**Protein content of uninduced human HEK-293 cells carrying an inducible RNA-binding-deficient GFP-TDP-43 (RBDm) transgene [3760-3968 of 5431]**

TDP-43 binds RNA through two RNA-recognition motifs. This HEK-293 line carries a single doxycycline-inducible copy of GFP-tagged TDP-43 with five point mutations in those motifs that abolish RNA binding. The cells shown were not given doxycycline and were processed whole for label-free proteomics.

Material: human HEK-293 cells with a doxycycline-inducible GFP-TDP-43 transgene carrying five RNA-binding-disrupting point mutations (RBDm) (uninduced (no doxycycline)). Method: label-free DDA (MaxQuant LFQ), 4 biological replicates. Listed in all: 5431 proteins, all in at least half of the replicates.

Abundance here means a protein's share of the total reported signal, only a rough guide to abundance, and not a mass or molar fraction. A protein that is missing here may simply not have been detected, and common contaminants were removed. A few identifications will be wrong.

| rank | symbol | protein | abundance (ppm) | seen in |
| --- | --- | --- | --- | --- |
| 3760 | COQ6 | Ubiquinone biosynthesis monooxygenase COQ6, mitochondrial | 13 | 4/4 |
| 3761 | SMG7 | Nonsense-mediated mRNA decay factor SMG7 | 13 | 4/4 |
| 3762 | CHD7 | Chromodomain-helicase-DNA-binding protein 7 | 13 | 4/4 |
| 3763 | RALA | Ras-related protein Ral-A | 13 | 4/4 |
| 3764 | CHCHD6 | MICOS complex subunit MIC25 | 13 | 4/4 |
| 3765 | APOL2 | Apolipoprotein L2 | 13 | 4/4 |
| 3766 | GINS4 | DNA replication complex GINS protein SLD5 | 13 | 4/4 |
| 3767 | SNX4 | Sorting nexin-4 | 13 | 4/4 |
| 3768 | CAND2 | Cullin-associated NEDD8-dissociated protein 2 | 13 | 4/4 |
| 3769 | SELENOF | Selenoprotein F | 13 | 2/4 |
| 3770 | NBAS | NBAS subunit of NRZ tethering complex | 13 | 4/4 |
| 3771 | BAK1 | Bcl-2 homologous antagonist/killer | 13 | 4/4 |
| 3772 | HSF1 | Heat shock factor protein 1 | 13 | 4/4 |
| 3773 | CEP97 | Centrosomal protein of 97 kDa | 13 | 4/4 |
| 3774 | RAB24 | Ras-related protein Rab-24 | 13 | 4/4 |
| 3775 | GM2A | Ganglioside GM2 activator | 13 | 4/4 |
| 3776 | HINT3 | Adenosine 5'-monophosphoramidase HINT3 | 13 | 4/4 |
| 3777 | YOD1 | Ubiquitin thioesterase OTU1 | 13 | 4/4 |
| 3778 | FBXO7 | F-box only protein 7 | 13 | 4/4 |
| 3779 | KIF15 | Kinesin-like protein KIF15 | 13 | 4/4 |
| 3780 | PISD | Phosphatidylserine decarboxylase proenzyme, mitochondrial | 13 | 3/4 |
| 3781 | PLEKHG3 | Pleckstrin homology domain-containing family G member 3 | 13 | 4/4 |
| 3782 | CCZ1/CCZ1B | Vacuolar fusion protein CCZ1 homolog | 13 | 4/4 |
| 3783 | CACTIN | Splicing factor Cactin | 13 | 4/4 |
| 3784 | SHOC2 | Leucine-rich repeat protein SHOC-2 | 13 | 4/4 |
| 3785 | AGTRAP | Type-1 angiotensin II receptor-associated protein | 13 | 4/4 |
| 3786 | TBC1D5 | TBC1 domain family member 5 | 13 | 4/4 |
| 3787 | ORC6 | Origin recognition complex subunit 6 | 13 | 4/4 |
| 3788 | APLP2 | Amyloid beta precursor like protein 2 | 13 | 4/4 |
| 3789 | NR2C1 | Nuclear receptor subfamily 2 group C member 1 | 13 | 4/4 |
| 3790 | EFNB2 | Ephrin-B2 | 13 | 4/4 |
| 3791 | PDCD10 | Programmed cell death protein 10 | 13 | 4/4 |
| 3792 | PSAP | Prosaposin | 13 | 4/4 |
| 3793 | TMEM126A | Transmembrane protein 126A | 13 | 4/4 |
| 3794 | ARPIN | Arpin | 13 | 4/4 |
| 3795 | SPPL2A | Signal peptide peptidase-like 2A | 12 | 4/4 |
| 3796 | CHRAC1 | Chromatin accessibility complex protein 1 | 12 | 4/4 |
| 3797 | GMNN | Geminin | 12 | 4/4 |
| 3798 | KCTD5 | BTB/POZ domain-containing protein KCTD5 | 12 | 4/4 |
| 3799 | COQ3 | Ubiquinone biosynthesis O-methyltransferase, mitochondrial | 12 | 4/4 |
| 3800 | NT5C2 | Cytosolic purine 5'-nucleotidase | 12 | 4/4 |
| 3801 | KDM2A | Lysine-specific demethylase 2A | 12 | 4/4 |
| 3802 | RUFY3 | Protein RUFY3 | 12 | 4/4 |
| 3803 | DNAJC5 | DnaJ homolog subfamily C member 5 | 12 | 4/4 |
| 3804 | NUBPL | Iron-sulfur cluster transfer protein NUBPL | 12 | 4/4 |
| 3805 | BPHL | Serine hydrolase BPHL | 12 | 4/4 |
| 3806 | TRMT13 | tRNA:m(4)X modification enzyme TRM13 homolog | 12 | 4/4 |
| 3807 | CDC7 | Cell division cycle 7-related protein kinase | 12 | 4/4 |
| 3808 | EXD2 | Exonuclease 3'-5' domain-containing protein 2 | 12 | 4/4 |
| 3809 | PTBP2 | Polypyrimidine tract-binding protein 2 | 12 | 4/4 |
| 3810 | RAB31 | Ras-related protein Rab-31 | 12 | 4/4 |
| 3811 | ARL6IP5 | PRA1 family protein 3 | 12 | 3/4 |
| 3812 | BLOC1S1 | Biogenesis of lysosome-related organelles complex 1 subunit 1 | 12 | 4/4 |
| 3813 | CAAP1 | Caspase activity and apoptosis inhibitor 1 | 12 | 4/4 |
| 3814 | EHMT2 | Histone-lysine N-methyltransferase EHMT2 | 12 | 4/4 |
| 3815 | SMG9 | Nonsense-mediated mRNA decay factor SMG9 | 12 | 4/4 |
| 3816 | ARHGEF18 | Rho guanine nucleotide exchange factor 18 | 12 | 4/4 |
| 3817 | TRMU | Mitochondrial tRNA-specific 2-thiouridylase 1 | 12 | 4/4 |
| 3818 | EXOC2 | Exocyst complex component 2 | 12 | 4/4 |
| 3819 | NSMCE3 | Non-structural maintenance of chromosomes element 3 homolog | 12 | 4/4 |
| 3820 | CBL | E3 ubiquitin-protein ligase CBL | 12 | 4/4 |
| 3821 | PALM2AKAP2 | PALM2-AKAP2 fusion protein | 12 | 4/4 |
| 3822 | DDX55 | ATP-dependent RNA helicase DDX55 | 12 | 4/4 |
| 3823 | EIPR1 | EARP and GARP complex-interacting protein 1 | 12 | 4/4 |
| 3824 | MAX | Protein max | 12 | 4/4 |
| 3825 | COX15 | Heme A synthase COX15 | 12 | 4/4 |
| 3826 | MED19 | Mediator of RNA polymerase II transcription subunit 19 | 12 | 3/4 |
| 3827 | PSME4 | Proteasome activator complex subunit 4 | 12 | 4/4 |
| 3828 | NIBAN1 | Protein Niban 1 | 12 | 4/4 |
| 3829 | HMCES | Abasic site processing protein HMCES | 12 | 4/4 |
| 3830 | XPNPEP3 | Xaa-Pro aminopeptidase 3 | 12 | 2/4 |
| 3831 | COMMD10 | COMM domain-containing protein 10 | 12 | 4/4 |
| 3832 | CDCA3 | Cell division cycle-associated protein 3 | 12 | 4/4 |
| 3833 | SLX9 | Ribosome biogenesis protein SLX9 homolog | 12 | 4/4 |
| 3834 | POLR3D | DNA-directed RNA polymerase III subunit RPC4 | 12 | 4/4 |
| 3835 | PRKAG1 | 5'-AMP-activated protein kinase subunit gamma-1 | 12 | 4/4 |
| 3836 | DNAJC17 | DnaJ homolog subfamily C member 17 | 12 | 4/4 |
| 3837 | COG3 | Conserved oligomeric Golgi complex subunit 3 | 12 | 4/4 |
| 3838 | FSD1 | Fibronectin type III and SPRY domain-containing protein 1 | 12 | 4/4 |
| 3839 | ENTR1 | Endosome-associated-trafficking regulator 1 | 12 | 4/4 |
| 3840 | ATG4B | Cysteine protease ATG4B | 12 | 4/4 |
| 3841 | MARK2 | Serine/threonine-protein kinase MARK2 | 12 | 4/4 |
| 3842 | YTHDC1 | YTH domain-containing protein 1 | 12 | 4/4 |
| 3843 | DHRS4 | Dehydrogenase/reductase SDR family member 4 | 12 | 4/4 |
| 3844 | SLC25A12 | Electrogenic aspartate/glutamate antiporter SLC25A12, mitochondrial | 12 | 4/4 |
| 3845 | FTSJ1 | tRNA (cytidine(32)/guanosine(34)-2'-O)-methyltransferase | 12 | 4/4 |
| 3846 | HEMK2 | Methyltransferase HEMK2 | 12 | 4/4 |
| 3847 | ACTMAP | Actin maturation protease | 12 | 4/4 |
| 3848 | FOXRED1 | FAD-dependent oxidoreductase domain-containing protein 1 | 12 | 4/4 |
| 3849 | MCU | Calcium uniporter protein, mitochondrial | 12 | 4/4 |
| 3850 | FCHO2 | F-BAR domain only protein 2 | 12 | 4/4 |
| 3851 | HERC4 | Probable E3 ubiquitin-protein ligase HERC4 | 12 | 4/4 |
| 3852 | RAD51AP1 | RAD51-associated protein 1 | 12 | 4/4 |
| 3853 | GALM | Galactose mutarotase | 12 | 4/4 |
| 3854 | CHEK2 | Serine/threonine-protein kinase Chk2 | 12 | 4/4 |
| 3855 | YEATS4 | YEATS domain-containing protein 4 | 12 | 4/4 |
| 3856 | B3GLCT | Beta-1,3-glucosyltransferase | 12 | 4/4 |
| 3857 | LIMS1 | LIM and senescent cell antigen-like-containing domain protein 1 | 12 | 4/4 |
| 3858 | USP28 | Ubiquitin carboxyl-terminal hydrolase 28 | 12 | 4/4 |
| 3859 | MCM3AP | Germinal-center associated nuclear protein | 12 | 4/4 |
| 3860 | SDR39U1 | Epimerase family protein SDR39U1 | 12 | 4/4 |
| 3861 | MAP4K4/MINK1 | Mitogen-activated protein kinase kinase kinase kinase 4 | 12 | 4/4 |
| 3862 | MAGT1 | Dolichyl-diphosphooligosaccharide--protein glycosyltransferase subunit MAGT1 | 12 | 3/4 |
| 3863 | PSME2 | Proteasome activator complex subunit 2 | 12 | 4/4 |
| 3864 | TWSG1 | Twisted gastrulation protein homolog 1 | 12 | 4/4 |
| 3865 | GUSB | Beta-glucuronidase | 12 | 4/4 |
| 3866 | VPS33B | Vacuolar protein sorting-associated protein 33B | 12 | 4/4 |
| 3867 | PALD1 | Paladin | 12 | 4/4 |
| 3868 | ERCC3 | General transcription and DNA repair factor IIH helicase/translocase subunit XPB | 12 | 4/4 |
| 3869 | TIPIN | TIMELESS-interacting protein | 12 | 4/4 |
| 3870 | MED20 | Mediator of RNA polymerase II transcription subunit 20 | 12 | 4/4 |
| 3871 | GPRIN1 | G protein-regulated inducer of neurite outgrowth 1 | 12 | 4/4 |
| 3872 | NRP1 | Neuropilin-1 | 12 | 4/4 |
| 3873 | EIF4EBP2 | Eukaryotic translation initiation factor 4E-binding protein 2 | 12 | 3/4 |
| 3874 | ARFGAP3 | ADP-ribosylation factor GTPase-activating protein 3 | 12 | 4/4 |
| 3875 | STXBP4 | Syntaxin-binding protein 4 | 12 | 4/4 |
| 3876 | ZNF644 | Zinc finger protein 644 | 12 | 4/4 |
| 3877 | ARHGAP22 | Rho GTPase-activating protein 22 | 12 | 2/4 |
| 3878 | RBIS | Ribosomal biogenesis factor | 12 | 4/4 |
| 3879 | SH3BGRL | Adapter SH3BGRL | 12 | 4/4 |
| 3880 | MYLK | Myosin light chain kinase, smooth muscle | 12 | 3/4 |
| 3881 | TSC2 | Tuberin | 12 | 4/4 |
| 3882 | GIT2 | ARF GTPase-activating protein GIT2 | 12 | 4/4 |
| 3883 | HELZ | Probable helicase with zinc finger domain | 12 | 4/4 |
| 3884 | RBP1 | Retinol-binding protein 1 | 12 | 4/4 |
| 3885 | VPS13A | Intermembrane lipid transfer protein VPS13A | 12 | 4/4 |
| 3886 | RAD23A | UV excision repair protein RAD23 homolog A | 12 | 4/4 |
| 3887 | HAUS8 | HAUS augmin-like complex subunit 8 | 12 | 4/4 |
| 3888 | TBC1D23 | TBC1 domain family member 23 | 12 | 4/4 |
| 3889 | ELP2 | Elongator complex protein 2 | 12 | 4/4 |
| 3890 | INPP5F | Phosphatidylinositide phosphatase SAC2 | 12 | 4/4 |
| 3891 | NEK7 | Serine/threonine-protein kinase Nek7 | 12 | 4/4 |
| 3892 | ACAD11 | Acyl-CoA dehydrogenase family member 11 | 12 | 4/4 |
| 3893 | ENPEP | Glutamyl aminopeptidase | 12 | 4/4 |
| 3894 | DPH5 | Diphthine methyl ester synthase | 12 | 4/4 |
| 3895 | TOR1A | Torsin-1A | 12 | 4/4 |
| 3896 | COL14A1 | Collagen alpha-1(XIV) chain | 12 | 4/4 |
| 3897 | TUBA1C | Tubulin alpha-1C chain | 12 | 4/4 |
| 3898 | CCS | Copper chaperone for superoxide dismutase | 12 | 4/4 |
| 3899 | SRA1 | Steroid receptor RNA activator 1 | 12 | 4/4 |
| 3900 | EXOG | Nuclease EXOG, mitochondrial | 12 | 4/4 |
| 3901 | PPIC | Peptidyl-prolyl cis-trans isomerase C | 12 | 4/4 |
| 3902 | TSSC4 | U5 small nuclear ribonucleoprotein TSSC4 | 12 | 4/4 |
| 3903 | AGPAT3 | 1-acyl-sn-glycerol-3-phosphate acyltransferase gamma | 11 | 4/4 |
| 3904 | PGM2L1 | Glucose 1,6-bisphosphate synthase | 11 | 4/4 |
| 3905 | TMEM65 | Transmembrane protein 65 | 11 | 4/4 |
| 3906 | NDUFB7 | NADH dehydrogenase [ubiquinone] 1 beta subcomplex subunit 7 | 11 | 4/4 |
| 3907 | BCAP29 | B-cell receptor-associated protein 29 | 11 | 4/4 |
| 3908 | SMYD2 | N-lysine methyltransferase SMYD2 | 11 | 4/4 |
| 3909 | VPS35L | VPS35 endosomal protein-sorting factor-like | 11 | 4/4 |
| 3910 | NAA40 | N-alpha-acetyltransferase 40 | 11 | 4/4 |
| 3911 | BORCS5 | BLOC-1-related complex subunit 5 | 11 | 4/4 |
| 3912 | THADA | tRNA (32-2'-O)-methyltransferase regulator THADA | 11 | 4/4 |
| 3913 | DDX11L8/DDX12P | Putative ATP-dependent DNA helicase DDX11-like protein 8 | 11 | 4/4 |
| 3914 | DENND10/DENND10P1 | DENN domain-containing protein 10 | 11 | 4/4 |
| 3915 | JMJD4 | 2-oxoglutarate and iron-dependent oxygenase JMJD4 | 11 | 3/4 |
| 3916 | TARBP1 | tRNA (guanosine(18)-2'-O)-methyltransferase TARBP1 | 11 | 4/4 |
| 3917 | MAPRE3 | Microtubule-associated protein RP/EB family member 3 | 11 | 4/4 |
| 3918 | NUFIP1 | FMR1-interacting protein NUFIP1 | 11 | 4/4 |
| 3919 | ERMP1 | Endoplasmic reticulum metallopeptidase 1 | 11 | 4/4 |
| 3920 | PRPF39 | Pre-mRNA-processing factor 39 | 11 | 4/4 |
| 3921 | ANO6 | Anoctamin-6 | 11 | 4/4 |
| 3922 | OVCA2 | Esterase OVCA2 | 11 | 4/4 |
| 3923 | MARCHF5 | E3 ubiquitin-protein ligase MARCHF5 | 11 | 4/4 |
| 3924 | MTHFS | 5-formyltetrahydrofolate cyclo-ligase | 11 | 4/4 |
| 3925 | HDHD3 | Haloacid dehalogenase-like hydrolase domain-containing protein 3 | 11 | 4/4 |
| 3926 | TRMT10A | tRNA methyltransferase 10 homolog A | 11 | 4/4 |
| 3927 | CENPU | Centromere protein U | 11 | 4/4 |
| 3928 | EFNB1 | Ephrin-B1 | 11 | 4/4 |
| 3929 | TAF4 | Transcription initiation factor TFIID subunit 4 | 11 | 4/4 |
| 3930 | SLBP | Histone RNA hairpin-binding protein | 11 | 4/4 |
| 3931 | GRK2 | Beta-adrenergic receptor kinase 1 | 11 | 4/4 |
| 3932 | DPYSL4 | Dihydropyrimidinase-related protein 4 | 11 | 4/4 |
| 3933 | NSD1 | Histone-lysine N-methyltransferase, H3 lysine-36 specific | 11 | 4/4 |
| 3934 | MZT2A/MZT2B | Mitotic-spindle organizing protein 2A | 11 | 3/4 |
| 3935 | POLD3 | DNA polymerase delta subunit 3 | 11 | 4/4 |
| 3936 | BORCS7 | BLOC-1-related complex subunit 7 | 11 | 3/4 |
| 3937 | ABCC1 | Multidrug resistance-associated protein 1 | 11 | 4/4 |
| 3938 | BRK1 | Protein BRICK1 | 11 | 4/4 |
| 3939 | GLE1 | mRNA export factor GLE1 | 11 | 4/4 |
| 3940 | LMF2 | Lipase maturation factor 2 | 11 | 4/4 |
| 3941 | RNF213 | E3 ubiquitin-protein ligase RNF213 | 11 | 4/4 |
| 3942 | AKAP13 | A-kinase anchor protein 13 | 11 | 4/4 |
| 3943 | BUB1 | Mitotic checkpoint serine/threonine-protein kinase BUB1 | 11 | 4/4 |
| 3944 | NCOA7 | Nuclear receptor coactivator 7 | 11 | 4/4 |
| 3945 | SPG21 | Maspardin | 11 | 3/4 |
| 3946 | BRCA1 | Breast cancer type 1 susceptibility protein | 11 | 4/4 |
| 3947 | PSMC3IP | Homologous-pairing protein 2 homolog | 11 | 3/4 |
| 3948 | TNIP1 | TNFAIP3-interacting protein 1 | 11 | 4/4 |
| 3949 | RPP30 | Ribonuclease P protein subunit p30 | 11 | 4/4 |
| 3950 | PPP2R5C | Serine/threonine-protein phosphatase 2A 56 kDa regulatory subunit gamma isoform | 11 | 4/4 |
| 3951 | RBM33 | RNA-binding protein 33 | 11 | 4/4 |
| 3952 | ARFGEF1 | Brefeldin A-inhibited guanine nucleotide-exchange protein 1 | 11 | 4/4 |
| 3953 | DCAKD | Dephospho-CoA kinase domain-containing protein | 11 | 3/4 |
| 3954 | MSTO1 | Protein misato homolog 1 | 11 | 4/4 |
| 3955 | ANK2 | Ankyrin-2 | 11 | 4/4 |
| 3956 | ITGA5 | Integrin alpha-5 | 11 | 4/4 |
| 3957 | QTRT1 | Queuine tRNA-ribosyltransferase catalytic subunit 1 | 11 | 4/4 |
| 3958 | MED23 | Mediator of RNA polymerase II transcription subunit 23 | 11 | 4/4 |
| 3959 | USF1 | Upstream stimulatory factor 1 | 11 | 4/4 |
| 3960 | CCDC88C | Protein Daple | 11 | 4/4 |
| 3961 | SPOUT1 | 28S rRNA (uridine-N(3))-methyltransferase | 11 | 4/4 |
| 3962 | TIMM17B | Mitochondrial import inner membrane translocase subunit Tim17-B | 11 | 3/4 |
| 3963 | PDE4DIP | Myomegalin | 11 | 4/4 |
| 3964 | LSG1 | Large subunit GTPase 1 homolog | 11 | 4/4 |
| 3965 | ZFC3H1 | Zinc finger C3H1 domain-containing protein | 11 | 4/4 |
| 3966 | POLE4 | DNA polymerase epsilon subunit 4 | 11 | 3/4 |
| 3967 | NSL1 | Kinetochore-associated protein NSL1 homolog | 11 | 4/4 |
| 3968 | ZNHIT2 | Zinc finger HIT domain-containing protein 2 | 11 | 4/4 |